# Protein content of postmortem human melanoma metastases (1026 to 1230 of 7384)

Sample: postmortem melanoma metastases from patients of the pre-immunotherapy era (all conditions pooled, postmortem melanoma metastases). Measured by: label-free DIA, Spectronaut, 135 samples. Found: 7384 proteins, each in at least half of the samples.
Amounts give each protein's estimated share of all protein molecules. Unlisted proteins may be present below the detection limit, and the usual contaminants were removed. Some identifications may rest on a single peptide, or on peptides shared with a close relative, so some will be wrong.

1026. COL12A1: 150 ppm
1027. HMGCL: 150 ppm
1028. LRG1: 150 ppm
1029. CTSL: 150 ppm
1030. OXCT1: 150 ppm, detected in 133 of 135
1031. ATP7A: 150 ppm, detected in 112 of 135
1032. SNX3: 150 ppm
1033. DSC2: 150 ppm, detected in 122 of 135
1034. TMEM205: 150 ppm
1035. GNPDA1: 150 ppm
1036. PHPT1: 150 ppm
1037. SPCS2: 150 ppm
1038. LAMB1: 150 ppm
1039. BLVRB: 150 ppm
1040. PFDN2: 150 ppm
1041. HSPH1: 150 ppm
1042. TCEA1: 150 ppm
1043. YBX1: 150 ppm
1044. NARS1: 150 ppm
1045. DEK: 150 ppm
1046. IGKV3-15: 150 ppm, detected in 133 of 135
1047. DIABLO: 150 ppm
1048. PSMD3: 150 ppm
1049. CORO1B: 150 ppm
1050. SYPL1: 150 ppm
1051. PGM1: 150 ppm
1052. BTG3: 150 ppm
1053. HNRNPLL: 150 ppm
1054. TOMM70: 150 ppm
1055. NAPA: 150 ppm
1056. TMOD3: 150 ppm
1057. TUBB2A: 150 ppm
1058. NOP58: 150 ppm
1059. NID1: 150 ppm
1060. USP5: 150 ppm
1061. IGKV3D-11/IGKV3-11: 150 ppm, detected in 134 of 135
1062. UVRAG: 150 ppm
1063. GARS1: 150 ppm
1064. HNRNPA0: 150 ppm
1065. FAF1: 150 ppm
1066. EIF3C: 150 ppm
1067. CYP2D6: 150 ppm, detected in 111 of 135
1068. TMEM115: 150 ppm, detected in 115 of 135
1069. NPEPPS: 150 ppm
1070. EMILIN1: 150 ppm
1071. TPM2: 150 ppm
1072. SNCA: 150 ppm
1073. AKR7L: 150 ppm
1074. MESD: 150 ppm
1075. FKBP11: 150 ppm
1076. FCER1G: 150 ppm, detected in 130 of 135
1077. XPO1: 150 ppm
1078. CIT: 150 ppm, detected in 131 of 135
1079. COL5A2: 150 ppm
1080. AIMP1: 150 ppm
1081. CPVL: 150 ppm
1082. FAU: 150 ppm, detected in 133 of 135
1083. ME3: 150 ppm, detected in 133 of 135
1084. TXNDC17: 150 ppm
1085. CRACD: 150 ppm, detected in 125 of 135
1086. SLC3A2: 150 ppm
1087. PSMB9: 150 ppm
1088. VAPA: 150 ppm
1089. PTGR1: 150 ppm
1090. PGRMC2: 150 ppm
1091. JCHAIN: 150 ppm
1092. SF3B1: 150 ppm
1093. GSDME: 150 ppm, detected in 126 of 135
1094. SNX6: 150 ppm
1095. SKP1: 140 ppm
1096. ANXA7: 140 ppm
1097. COPG2: 140 ppm
1098. EMD: 140 ppm
1099. LRPAP1: 140 ppm
1100. LSM7: 140 ppm
1101. DHX15: 140 ppm
1102. MARCKSL1: 140 ppm
1103. PFN2: 140 ppm
1104. UGP2: 140 ppm
1105. PSMD11: 140 ppm
1106. DLAT: 140 ppm
1107. CISD2: 140 ppm
1108. HBG2: 140 ppm, detected in 108 of 135
1109. THY1: 140 ppm, detected in 133 of 135
1110. EIF3G: 140 ppm
1111. MRPL57: 140 ppm, detected in 134 of 135
1112. LSM6: 140 ppm
1113. TPM1: 140 ppm
1114. ETHE1: 140 ppm
1115. PABPC4: 140 ppm
1116. PAFAH1B2: 140 ppm
1117. ECI1: 140 ppm
1118. RALB: 140 ppm
1119. CPNE1: 140 ppm
1120. HAGH: 140 ppm
1121. HSD17B4: 140 ppm
1122. DHRS7: 140 ppm
1123. NDUFA5: 140 ppm
1124. PSMD8: 140 ppm
1125. SEC31A: 140 ppm
1126. NSF: 140 ppm
1127. SLC25A24: 140 ppm
1128. TFG: 140 ppm
1129. TRAM1: 140 ppm
1130. SARS1: 140 ppm
1131. TP53BP2: 140 ppm, detected in 126 of 135
1132. EIF1AY: 140 ppm
1133. CBX1: 140 ppm
1134. MRPL12: 140 ppm, detected in 134 of 135
1135. CFB: 140 ppm
1136. AKR7A2: 140 ppm
1137. RAB6A: 140 ppm
1138. TRA2B: 140 ppm
1139. MPO: 140 ppm
1140. EIF1AX: 140 ppm, detected in 125 of 135
1141. C1QA: 140 ppm
1142. FBP2: 140 ppm, detected in 128 of 135
1143. UFM1: 140 ppm
1144. PSMD12: 140 ppm
1145. DYNLRB1: 140 ppm
1146. SECISBP2: 140 ppm, detected in 131 of 135
1147. CGN: 140 ppm, detected in 116 of 135
1148. UGGT1: 140 ppm
1149. RHOA: 140 ppm
1150. HYOU1: 140 ppm
1151. ATP5MJ: 140 ppm, detected in 134 of 135
1152. PSMC3: 130 ppm
1153. NDUFS2: 130 ppm
1154. PTPA: 130 ppm
1155. CFL2: 130 ppm
1156. HLA-C: 130 ppm
1157. POLR1C: 130 ppm
1158. LONP1: 130 ppm
1159. MATR3: 130 ppm
1160. STRAP: 130 ppm
1161. FAH: 130 ppm
1162. SAMHD1: 130 ppm
1163. SPCS1: 130 ppm
1164. TM9SF2: 130 ppm
1165. DBNL: 130 ppm
1166. PUF60: 130 ppm
1167. SERPINE2: 130 ppm, detected in 129 of 135
1168. UGDH: 130 ppm
1169. AKAP9: 130 ppm
1170. BUB1: 130 ppm, detected in 122 of 135
1171. EDF1: 130 ppm
1172. NIN: 130 ppm
1173. IGHV4-34: 130 ppm, detected in 134 of 135
1174. SUCLA2: 130 ppm
1175. QDPR: 130 ppm
1176. AFG3L2: 130 ppm
1177. P0C7X5 (Zinc finger protein 806): 130 ppm, detected in 129 of 135
1178. MAOB: 130 ppm, detected in 134 of 135
1179. RER1: 130 ppm
1180. PITPNB: 130 ppm
1181. SNRPE: 130 ppm
1182. RBM14: 130 ppm
1183. ERGIC1: 130 ppm
1184. MBNL1: 130 ppm
1185. EPB41: 130 ppm
1186. TMEM14C: 130 ppm
1187. PTPN1: 130 ppm
1188. SACS: 130 ppm, detected in 130 of 135
1189. ARL6IP1: 130 ppm
1190. TXNRD2: 130 ppm
1191. HBE1: 130 ppm, detected in 134 of 135
1192. DUT: 130 ppm
1193. PNLIP: 130 ppm, detected in 96 of 135
1194. IARS1: 130 ppm
1195. SSBP1: 130 ppm
1196. ZNF207: 130 ppm
1197. PARVA: 130 ppm
1198. ALDOC: 130 ppm
1199. MCMBP: 130 ppm
1200. ETF1: 130 ppm
1201. SYNGR2: 130 ppm
1202. DDAH2: 130 ppm
1203. NOP56: 130 ppm
1204. HEBP1: 130 ppm
1205. BUB3: 130 ppm
1206. PFKM: 130 ppm
1207. EIF3H: 130 ppm
1208. MCTS1: 130 ppm
1209. NUCB1: 130 ppm
1210. STOML2: 130 ppm
1211. BSG: 130 ppm
1212. ATP5IF1: 130 ppm
1213. RHOT1: 130 ppm, detected in 134 of 135
1214. NUP214: 130 ppm
1215. GNS: 130 ppm
1216. FAM184B: 130 ppm, detected in 133 of 135
1217. VMA21: 130 ppm, detected in 109 of 135
1218. VTA1: 130 ppm
1219. KANK3: 130 ppm, detected in 130 of 135
1220. FBLN1: 130 ppm
1221. ESPNL: 130 ppm
1222. BDH2: 130 ppm
1223. P4HA1: 130 ppm
1224. ITIH2: 130 ppm
1225. NASP: 130 ppm
1226. HARS1: 130 ppm
1227. MARS1: 130 ppm
1228. IMPA1: 130 ppm
1229. KCTD12: 130 ppm
1230. ETFDH: 130 ppm